R151.8A (R151.8A protein), Caenorhabditis elegans [G5EG26]

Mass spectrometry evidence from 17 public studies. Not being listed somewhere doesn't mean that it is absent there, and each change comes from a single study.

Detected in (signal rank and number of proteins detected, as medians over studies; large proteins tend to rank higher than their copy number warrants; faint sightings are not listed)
  whole animal  no. 1500 of 4300 (3 studies, 1300 to 2100)
  whole body  no. 1700 of 5100 (3 studies, 1500 to 1700)
  young adult  no. 1800 of 5200 (2 studies, 1300 to 2200)
  whole organism  no. 2100 of 4100 (6 studies, 1100 to 3200)
  dauer larva  no. 2000 of 3100 (1 study)
  larva  no. 2200 of 3300 (1 study)

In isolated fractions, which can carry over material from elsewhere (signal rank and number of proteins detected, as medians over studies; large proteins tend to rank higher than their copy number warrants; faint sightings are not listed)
  whole animal, insoluble fraction  no. 700 of 3900 (1 study)

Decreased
  soluble fraction of lysate from non-synchronized hsp-17 deletion Caenorhabditis elegans heated at 37 °C; added Sip1 vs no added chaperone: 1.5x (n=4)